## ASK18 SKP1-like protein 18 in Arabidopsis thaliana

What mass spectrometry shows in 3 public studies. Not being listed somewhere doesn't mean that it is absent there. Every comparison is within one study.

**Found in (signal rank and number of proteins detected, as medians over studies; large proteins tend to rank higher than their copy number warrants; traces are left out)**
• mature pollen; rank 1200 of 3700 (1 study)
• whole plant; rank 5400 of 10000 (1 study)

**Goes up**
• nitrogen starvation vs control with nitrogen, in atg7 knockout — Arabidopsis thaliana plants — quantified only in atg7 N starvation (n=4)